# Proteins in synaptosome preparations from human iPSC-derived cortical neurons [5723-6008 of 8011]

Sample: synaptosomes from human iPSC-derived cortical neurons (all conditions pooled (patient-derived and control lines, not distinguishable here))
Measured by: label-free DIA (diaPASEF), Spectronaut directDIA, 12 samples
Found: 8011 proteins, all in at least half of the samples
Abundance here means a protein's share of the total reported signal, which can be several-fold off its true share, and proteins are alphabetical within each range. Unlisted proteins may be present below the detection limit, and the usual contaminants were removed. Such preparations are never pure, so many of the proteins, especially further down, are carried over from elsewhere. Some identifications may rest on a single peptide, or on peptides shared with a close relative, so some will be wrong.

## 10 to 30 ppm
Kynurenine/alpha-aminoadipate aminotransferase, mitochondrial (AADAT)	known location: mitochondrion
ATP-binding cassette sub-family C member 4 (ABCC4)	known location: basolateral cell membrane and apical cell membrane
Putative protein-lysine deacylase ABHD14B (ABHD14B)	known location: cytoplasm and nucleus
1-acylglycerol-3-phosphate O-acyltransferase ABHD5 (ABHD5)	known location: cytoplasm and lipid droplet
Adhesion G-protein coupled receptor V1 (ADGRV1)	known location: cell membrane and cell projection
Arf-GAP with GTPase, ANK repeat and PH domain-containing protein 2 (AGAP2)	known location: cytoplasm and nucleus
UDP-N-acetylglucosamine transferase subunit ALG13 (ALG13)	known location: endoplasmic reticulum
Dol-P-Man:Man(5)GlcNAc(2)-PP-Dol alpha-1,3-mannosyltransferase (ALG3)	known location: endoplasmic reticulum
Ankyrin repeat domain-containing protein 13A (ANKRD13A)	known location: cell membrane and late endosome
Amyloid beta precursor like protein 1 (APLP1)	known location: cell membrane and cytoplasm
Arf-GAP with Rho-GAP domain, ANK repeat and PH domain-containing protein 1 (ARAP1)	known location: cytoplasm and Golgi
Rho GTPase-activating protein 18 (ARHGAP18)	known location: cytoplasm
Rho GTPase-activating protein 44 (ARHGAP44)	known location: cell projection and dendritic spine
Rho guanine nucleotide exchange factor 17 (ARHGEF17)
AT-rich interactive domain-containing protein 1B (ARID1B)	known location: nucleus
ADP-ribosylation factor-like protein 1 (ARL1)	known location: Golgi and membrane
Aryl hydrocarbon receptor nuclear translocator (ARNT)	known location: nucleus
ATP synthase peripheral stalk subunit F6, mitochondrial (ATP5PF)	known location: mitochondrion
Beta-2-microglobulin (B2M)	known location: secreted and cell surface
BAG family molecular chaperone regulator 3 (BAG3)	known location: nucleus and cytoplasm
Protein PTHB1 (BBS9)	known location: cytoplasm and cytoskeleton
D-beta-hydroxybutyrate dehydrogenase, mitochondrial (BDH1)	known location: mitochondrion
Bone morphogenetic protein 7 (BMP7)	known location: secreted
Bromodomain-containing protein 7 (BRD7)	known location: nucleus and chromosome
Biotinidase (BTD)	known location: secreted and extracellular space
Butyrophilin subfamily 2 member A1 (BTN2A1)	known location: membrane
UPF0538 protein C2orf76 (C2orf76)
Uncharacterized protein C3orf38 (C3orf38)
VWFA and cache domain-containing protein 1 (CACHD1)	known location: membrane
Caspase recruitment domain-containing protein 19 (CARD19)	known location: nucleus and endoplasmic reticulum
Protein CBFA2T2 (CBFA2T2)	known location: nucleus
3-oxoacyl-[acyl-carrier-protein] reductase (CBR4)	known location: mitochondrion
E3 SUMO-protein ligase CBX4 (CBX4)	known location: nucleus
Coiled-coil and C2 domain-containing protein 1B (CC2D1B)	known location: nucleus
Coiled-coil domain-containing protein 186 (CCDC186)
Serine-rich coiled-coil domain-containing protein 1 (CCSER1)
Serine-rich coiled-coil domain-containing protein 2 (CCSER2)	known location: cytoplasm and cytoskeleton
Cell division cycle protein 27 homolog (CDC27)	known location: nucleus and cytoplasm
Cadherin-10 (CDH10)	known location: cell membrane
Cyclin-dependent kinase 14 (CDK14)	known location: cell membrane and cytoplasm
Cyclin-dependent kinase 4 inhibitor D (CDKN2D)	known location: nucleus and cytoplasm
Cell adhesion molecule-related/down-regulated by oncogenes (CDON)	known location: cell membrane
CUGBP Elav-like family member 1 (CELF1)	known location: nucleus and cytoplasm
Centrosomal protein of 135 kDa (CEP135)	known location: cytoplasm and cytoskeleton
Ceramide synthase 4 (CERS4)	known location: endoplasmic reticulum
Ceramide transfer protein (CERT1)	known location: cytoplasm and Golgi
Choline dehydrogenase, mitochondrial (CHDH)	known location: mitochondrion
Protein CLEC16A (CLEC16A)	known location: endosome membrane and lysosome
Protein CLN8 (CLN8)	known location: endoplasmic reticulum
CNK3/IPCEF1 fusion protein (CNK3/IPCEF1)
Protein crumbs homolog 2 (CRB2)	known location: apical cell membrane and cytoplasm
Carboxy-terminal domain RNA polymerase II polypeptide A small phosphatase 2 (CTDSP2)	known location: nucleus
Ubiquitin carboxyl-terminal hydrolase CYLD (CYLD)	known location: cytoplasm and perinuclear region
Diacylglycerol lipase-beta (DAGLB)	known location: cell membrane
Probable ATP-dependent RNA helicase DDX27 (DDX27)	known location: nucleus and nucleolus
ATP-dependent RNA helicase DDX51 (DDX51)	known location: nucleus and nucleolus
DENN domain-containing protein 4B (DENND4B)	known location: Golgi
Diacylglycerol kinase epsilon (DGKE)	known location: membrane and cytoplasm
Dehydrogenase/reductase SDR family member 7B (DHRS7B)	known location: endoplasmic reticulum
Polyprenol dehydrogenase (DHRSX)	known location: lipid droplet and secreted
Endoribonuclease Dicer (DICER1)	known location: cytoplasm and perinuclear region
Divergent protein kinase domain 1B (DIPK1B)	known location: endoplasmic reticulum
DmX-like protein 1 (DMXL1)
Dynein axonemal assembly factor 10 (DNAAF10)	known location: dynein axonemal particle
Dedicator of cytokinesis protein 1 (DOCK1)	known location: cytoplasm and membrane
Dedicator of cytokinesis protein 11 (DOCK11)
Protein DOP1B (DOP1B)	known location: early endosome membrane and Golgi
Ribonuclease 3 (DROSHA)	known location: nucleus and nucleolus
E3 ubiquitin-protein ligase DTX1 (DTX1)	known location: cytoplasm and nucleus
EH domain-containing protein 4 (EHD4)	known location: early endosome membrane and recycling endosome membrane
Probable RNA-binding protein EIF1AD (EIF1AD)	known location: nucleus
Endosome/lysosome-associated apoptosis and autophagy regulator 1 (ELAPOR1)	known location: cell membrane and late endosome membrane
Ethanolamine kinase 1 (ETNK1)	known location: cytoplasm
Exosome complex component 10 (EXOSC10)	known location: cytoplasm and nucleus
Exosome complex component RRP40 (EXOSC3)	known location: cytoplasm and nucleus
Protein FAM131B (FAM131B)
Protein FAM133B (FAM133B)
F-box/LRR-repeat protein 2 (FBXL2)	known location: membrane
F-box only protein 3 (FBXO3)	known location: nucleus
Leucine-rich repeat transmembrane protein FLRT3 (FLRT3)	known location: cell membrane and presynaptic cell membrane
Fibronectin (FN1)	known location: secreted and extracellular space
Fibronectin type III domain-containing protein 10 (FNDC10)	known location: membrane
Protein furry homolog (FRY)	known location: cytoplasm and cytoskeleton
Protein furry homolog-like (FRYL)
pre-rRNA 2'-O-ribose RNA methyltransferase FTSJ3 (FTSJ3)	known location: nucleus and nucleolus
Polypeptide N-acetylgalactosaminyltransferase 16 (GALNT16)	known location: Golgi
GRB2-associated and regulator of MAPK protein 2 (GAREM2)
Glycerophosphodiester phosphodiesterase 1 (GDE1)	known location: cell membrane and cytoplasmic vesicle membrane
Glycerophosphodiester phosphodiesterase domain-containing protein 5 (GDPD5)	known location: endomembrane system and cytoplasm
Gem-associated protein 4 (GEMIN4)	known location: cytoplasm and nucleus
ADP-ribosylation factor-binding protein GGA2 (GGA2)	known location: Golgi and endosome membrane
DNA replication complex GINS protein PSF1 (GINS1)	known location: nucleus and chromosome
Glycosyltransferase 8 domain-containing protein 1 (GLT8D1)	known location: membrane
Ganglioside GM2 activator (GM2A)	known location: lysosome
Glucocorticoid modulatory element-binding protein 2 (GMEB2)	known location: nucleus and cytoplasm
G patch domain-containing protein 1 (GPATCH1)
G-protein coupled receptor-associated sorting protein 2 (GPRASP2)
Glutamate receptor ionotropic, delta-1 (GRID1)	known location: postsynaptic cell membrane
Glutamate receptor ionotropic, kainate 3 (GRIK3)	known location: cell membrane and postsynaptic cell membrane
G protein-coupled receptor kinase 3 (GRK3)	known location: postsynapse and presynapse
Glutathione S-transferase C-terminal domain-containing protein (GSTCD)	known location: cytoplasm
General transcription factor 3C polypeptide 1 (GTF3C1)	known location: nucleus
5-taurinomethyluridine-[tRNA] synthase subunit GTPB3, mitochondrial (GTPBP3)	known location: mitochondrion and cytoplasm
Putative GTP-binding protein 6 (GTPBP6)
PTB domain-containing engulfment adapter protein 1 (GULP1)	known location: cytoplasm
Glycogenin-1 (GYG1)	known location: cytoplasm and nucleus
HAUS augmin-like complex subunit 4 (HAUS4)	known location: cytoplasm and cytoskeleton
HAUS augmin-like complex subunit 8 (HAUS8)	known location: cytoplasm and cytoskeleton
3-hydroxy-3-methylglutaryl-coenzyme A reductase (HMGCR)	known location: endoplasmic reticulum and peroxisome
Heparan-sulfate 6-O-sulfotransferase 2 (HS6ST2)	known location: membrane
3-keto-steroid reductase/17-beta-hydroxysteroid dehydrogenase 7 (HSD17B7)	known location: endoplasmic reticulum
Basement membrane-specific heparan sulfate proteoglycan core protein (HSPG2)	known location: secreted and extracellular space
Intraflagellar transport protein 70A (IFT70A/IFT70B)	known location: cell projection and cilium
Inhibitor of nuclear factor kappa-B kinase-interacting protein (IKBIP)	known location: endoplasmic reticulum
Integrator complex subunit 10 (INTS10)	known location: nucleus
Protein jagged-1 (JAG1)	known location: membrane and cell membrane
Kelch repeat and BTB domain-containing protein 2 (KBTBD2)
Potassium voltage-gated channel subfamily KQT member 2 (KCNQ2)	known location: cell membrane
Protein KHNYN (KHNYN)
Kelch-like protein 11 (KLHL11)
Kelch-like protein 20 (KLHL20)	known location: cytoplasm and perinuclear region
Histone-lysine N-methyltransferase 2C (KMT2C)	known location: nucleus
La-related protein 7 (LARP7)	known location: nucleus and nucleoplasm
LETM1 domain-containing protein 1 (LETMD1)	known location: mitochondrion and nucleus
Galectin-related protein (LGALSL)
Hormone-sensitive lipase (LIPE)	known location: cell membrane and membrane
Lysophospholipid acyltransferase 5 (LPCAT3)	known location: endoplasmic reticulum
Leucine zipper protein 1 (LUZP1)	known location: cytoplasm and cytoskeleton
Megakaryocyte-associated tyrosine-protein kinase (MATK)	known location: cytoplasm and membrane
Methyl-CpG-binding domain protein 1 (MBD1)	known location: nucleus and chromosome
Methylmalonyl-CoA epimerase, mitochondrial (MCEE)	known location: mitochondrion
Induced myeloid leukemia cell differentiation protein Mcl-1 (MCL1)	known location: membrane and cytoplasm
Multiple epidermal growth factor-like domains protein 10 (MEGF10)	known location: cell membrane and cell projection
eEF1A lysine and N-terminal methyltransferase (METTL13)	known location: cytoplasm and nucleus
Monoglyceride lipase (MGLL)	known location: cytoplasm and cytosol
Uroporphyrinogen-III synthase (Mgu)	known location: cytoplasm and cytosol
Protein AF1q (MLLT11)	known location: nucleus and cytoplasm
Male-specific lethal 1 homolog (MSL1)	known location: nucleus and nucleoplasm
Transcription termination factor 4, mitochondrial (MTERF4)	known location: mitochondrion
Myotubularin (MTM1)	known location: cytoplasm and cell membrane
Unconventional myosin-Ie (MYO1E)	known location: cytoplasm and cytoskeleton
Unconventional myosin-Vb (MYO5B)	known location: cytoplasm
NEDD4-binding protein 1 (N4BP1)	known location: cytoplasm and cytosol
N-alpha-acetyltransferase 20 (NAA20)	known location: cytoplasm and nucleus
Neutral cholesterol ester hydrolase 1 (NCEH1)	known location: cell membrane and microsome
Enhancer of filamentation 1 (NEDD9)	known location: cytoplasm and cell cortex
NF-X1-type zinc finger protein NFXL1 (NFXL1)	known location: membrane
Neuroguidin (NGDN)	known location: nucleus and nucleolus
NF-kappa-B inhibitor-interacting Ras-like protein 1 (NKIRAS1)	known location: cytoplasm
COUP transcription factor 1 (NR2F1)	known location: nucleus
Nurim (NRM)	known location: nucleus
Netrin-1 (NTN1)	known location: secreted and cytoplasm
Nucleoporin NUP42 (NUP42)	known location: nucleus and nuclear pore complex
Oxidoreductase NAD-binding domain-containing protein 1 (OXNAD1)
3-oxoacyl-[acyl-carrier-protein] synthase, mitochondrial (OXSM)	known location: mitochondrion
Paralemmin-3 (PALM3)	known location: cytoplasm and cell membrane
Pantothenate kinase 3 (PANK3)	known location: cytoplasm
Progestin and adipoQ receptor family member 4 (PAQR4)	known location: Golgi
Protein mono-ADP-ribosyltransferase PARP16 (PARP16)	known location: endoplasmic reticulum
Protocadherin-10 (PCDH10)	known location: cell membrane
Protocadherin-19 (PCDH19)	known location: cell membrane
Protocadherin gamma-A10 (PCDHGA10)	known location: cell membrane
Protocadherin gamma-C3 (PCDHGC3)	known location: cell membrane
Peroxisomal trans-2-enoyl-CoA reductase (PECR)	known location: peroxisome
E3 ubiquitin-protein ligase pellino homolog 2 (PELI2)
Pescadillo homolog (PES1)	known location: nucleus and nucleolus
Peroxisomal targeting signal 1 receptor (PEX5)	known location: cytoplasm and cytosol
PiggyBac transposable element-derived protein 5 (PGBD5)	known location: nucleus
Phosphatase and actin regulator 3 (PHACTR3)	known location: nucleus
PHD finger protein 14 (PHF14)	known location: nucleus and chromosome
Phosphorylase b kinase regulatory subunit beta (PHKB)	known location: cell membrane
1-phosphatidylinositol 3-phosphate 5-kinase (PIKFYVE)	known location: endosome membrane and early endosome membrane
85/88 kDa calcium-independent phospholipase A2 (PLA2G6)	known location: cytoplasm and cell membrane
PI-PLC X domain-containing protein 3 (PLCXD3)	known location: cytoplasm
Pleckstrin homology domain-containing family A member 7 (PLEKHA7)	known location: cell junction and adherens junction
Pleckstrin homology domain-containing family M member 2 (PLEKHM2)	known location: cytoplasm and lysosome
Pleckstrin homology domain-containing family M member 3 (PLEKHM3)	known location: cytoplasm and Golgi
DNA-directed RNA polymerases I and III subunit RPAC2 (POLR1D)	known location: nucleus and nucleolus
Pancreatic progenitor cell differentiation and proliferation factor (PPDPF)
Liprin-beta-1 (PPFIBP1)	known location: cytoplasm and cell cortex
Apoptosis-stimulating of p53 protein 1 (PPP1R13B)	known location: cytoplasm and nucleus
Protein phosphatase 1 regulatory subunit 3F (PPP1R3F)	known location: membrane
Protein phosphatase PTC7 homolog (PPTC7)	known location: mitochondrion
Prickle-like protein 2 (PRICKLE2)	known location: nucleus
cAMP-dependent protein kinase type I-beta regulatory subunit (PRKAR1B)	known location: cell membrane
Protein kinase C delta type (PRKCD)	known location: cytoplasm and perinuclear region
Proline-rich protein 12 (PRR12)	known location: nucleus and postsynaptic density
Proline-rich transmembrane protein 3 (PRRT3)	known location: membrane
Gamma-secretase subunit PEN-2 (PSENEN)	known location: endoplasmic reticulum and Golgi
Prostacyclin synthase (PTGIS)	known location: endoplasmic reticulum
Transcriptional regulator QRICH1 (QRICH1)	known location: nucleus and cytoplasm
Coiled-coil domain-containing protein R3HCC1L (R3HCC1L)
Rab11 family-interacting protein 2 (RAB11FIP2)	known location: cell projection and phagocytic cup
Ras-associating and dilute domain-containing protein (RADIL)
Ras GTPase-activating protein 2 (RASA2)	known location: cytoplasm and perinuclear region
Roquin-1 (RC3H1)	known location: cytoplasm and p-body
Receptor expression-enhancing protein 2 (REEP2)	known location: membrane
DNA-binding protein RFX7 (RFX7)	known location: nucleus
Regulator of G-protein signaling 10 (RGS10)	known location: cytoplasm and cytosol
Rhomboid domain-containing protein 3 (RHBDD3)	known location: membrane
Rhophilin-2 (RHPN2)	known location: cytoplasm and perinuclear region
Chaperone Ric-8B (RIC8B)	known location: cytoplasm and cell cortex
Rho family-interacting cell polarization regulator 2 (RIPOR2)	known location: cytoplasm and cytoskeleton
GTP-binding protein Rit1 (RIT1)	known location: cell membrane
Ribonuclease T2 (RNASET2)	known location: secreted and lysosome
E3 ubiquitin-protein ligase RNF115 (RNF115)	known location: cytoplasm and nucleus
E3 ubiquitin-protein ligase RNF169 (RNF169)	known location: chromosome and nucleus
E3 ubiquitin-protein ligase RNFT2 (RNFT2)	known location: membrane
Ribosomal protein S6 kinase alpha-5 (RPS6KA5)	known location: nucleus and cytoplasm
Ribosomal protein S6 kinase delta-1 (RPS6KC1)	known location: cytoplasm and membrane
Radical S-adenosyl methionine domain-containing protein 1, mitochondrial (RSAD1)	known location: mitochondrion
RNA 3'-terminal phosphate cyclase (RTCA)	known location: nucleus and nucleoplasm
RUN domain-containing protein 3B (RUNDC3B)
Ethanolaminephosphotransferase 1 (SELENOI)	known location: endoplasmic reticulum
SH2 domain-containing protein 5 (SH2D5)	known location: postsynaptic density
E3 ubiquitin-protein ligase SH3RF1 (SH3RF1)	known location: cytoplasm and perinuclear region
SHC-transforming protein 3 (SHC3)
Signal-induced proliferation-associated protein 1 (SIPA1)	known location: nucleus and cytoplasm
Histone RNA hairpin-binding protein (SLBP)	known location: cytoplasm and nucleus
Mitochondrial glutamate carrier 2 (SLC25A18)	known location: mitochondrion
Zinc transporter 6 (SLC30A6)	known location: Golgi
Zinc transporter ZIP1 (SLC39A1)	known location: cell membrane and endoplasmic reticulum
Y+L amino acid transporter 2 (SLC7A6)	known location: cell membrane
Nonsense-mediated mRNA decay factor SMG5 (SMG5)	known location: cytoplasm and nucleus
Sterol O-acyltransferase 1 (SOAT1)	known location: endoplasmic reticulum
VPS10 domain-containing receptor SorCS1 (SORCS1)	known location: membrane
Transcription factor Sp9 (SP9)	known location: nucleus
Sepiapterin reductase (SPR)	known location: cytoplasm
Serine/threonine-protein kinase 16 (STK16)	known location: cytoplasm and perinuclear region
Serine/threonine-protein kinase 38 (STK38)	known location: nucleus and cytoplasm
Syntaxin-17 (STX17)	known location: endoplasmic reticulum and smooth endoplasmic reticulum membrane
Syntaxin-binding protein 5 (STXBP5)	known location: cytoplasm and cell membrane
Syntaxin-binding protein 5-like (STXBP5L)	known location: cytoplasm and cell membrane
Sin3 histone deacetylase corepressor complex component SDS3 (SUDS3)	known location: nucleus
Synapse-associated protein 1 (SYAP1)	known location: cytoplasm and perinuclear region
Synaptopodin (SYNPO)	known location: cytoplasm and cytoskeleton
Synaptotagmin-3 (SYT3)	known location: cell membrane and cytoplasmic vesicle
Transport and Golgi organization protein 6 homolog (TANGO6)	known location: membrane
RISC-loading complex subunit TARBP2 (TARBP2)	known location: cytoplasm and perinuclear region
TBC1 domain family member 20 (TBC1D20)	known location: membrane
Transcription factor E2-alpha (TCF3)	known location: nucleus
Transcription elongation factor, mitochondrial (TEFM)	known location: mitochondrion
Telomere length regulation protein TEL2 homolog (TELO2)	known location: cytoplasm and membrane
TGF-beta receptor type-1 (TGFBR1)	known location: cell membrane and cell junction
THAP domain-containing protein 11 (THAP11)	known location: nucleus and cytoplasm
52 kDa repressor of the inhibitor of the protein kinase (THAP12)
Transmembrane emp24 domain-containing protein 1 (TMED1)	known location: cell membrane and endoplasmic reticulum
Transmembrane emp24 domain-containing protein 5 (TMED5)	known location: endoplasmic reticulum and Golgi
Transmembrane protein 104 (TMEM104)	known location: membrane
Transmembrane protein 121B (TMEM121B)
Transmembrane protein 151B (TMEM151B)	known location: membrane
Putative divalent cation/proton antiporter TMEM165 (TMEM165)	known location: Golgi
Transmembrane protein 186 (TMEM186)	known location: mitochondrion
Transmembrane protein 214 (TMEM214)	known location: endoplasmic reticulum
Transmembrane protein 70, mitochondrial (TMEM70)	known location: mitochondrion
TATA element modulatory factor (TMF1)	known location: cytoplasm and nucleus
Protein O-mannosyl-transferase TMTC3 (TMTC3)	known location: membrane and endoplasmic reticulum
Tenascin-R (TNR)	known location: secreted and extracellular space
Tensin-1 (TNS1)	known location: cell surface and cell junction
Trafficking protein particle complex subunit 10 (TRAPPC10)	known location: Golgi
Tripartite motif-containing protein 26 (TRIM26)	known location: cytoplasm and nucleus
E3 ubiquitin-protein ligase TRIM47 (TRIM47)	known location: cytoplasm and nucleus
Tetraspanin-6 (TSPAN6)	known location: membrane
Tetraspanin-9 (TSPAN9)	known location: membrane
Tetratricopeptide repeat protein 27 (TTC27)
Alpha-tocopherol transfer protein-like (TTPAL)
Ubiquilin-4 (UBQLN4)	known location: nucleus and cytoplasm
Putative E3 ubiquitin-protein ligase UBR7 (UBR7)
Serine/threonine-protein kinase ULK1 (ULK1)	known location: cytoplasm and cytosol
Protein unc-119 homolog A (UNC119)	known location: cytoplasm and cytoskeleton
Ubiquitin carboxyl-terminal hydrolase 20 (USP20)	known location: cytoplasm and endoplasmic reticulum
Vesicle-associated membrane protein 7 (VAMP7)	known location: cytoplasmic vesicle and secretory vesicle membrane
WW domain binding protein VOPP1 (VOPP1)	known location: cytoplasmic vesicle membrane and late endosome membrane
von Willebrand factor A domain-containing protein 5A (VWA5A)
WASH complex subunit 2C (WASHC2C)	known location: early endosome membrane and cell membrane
WASH complex subunit 3 (WASHC3)	known location: early endosome
Protein wntless homolog (WLS)	known location: Golgi and cytoplasmic vesicle membrane
Protein WWC3 (WWC3)	known location: cytoplasm and cytosol
E3 ubiquitin-protein ligase XIAP (XIAP)	known location: cytoplasm and nucleus
Zinc finger C4H2 domain-containing protein (ZC4H2)	known location: cytoplasm and nucleus
AN1-type zinc finger protein 6 (ZFAND6)	known location: cytoplasm
Zinc finger protein 37 homolog (ZFP37)	known location: nucleus
Zinc finger FYVE domain-containing protein 9 (ZFYVE9)	known location: cytoplasm and early endosome membrane
Zinc finger protein 629 (ZNF629)	known location: nucleus
Zinc finger protein 638 (ZNF638)	known location: nucleus
NFX1-type zinc finger-containing protein 1 (ZNFX1)	known location: mitochondrion and cytoplasm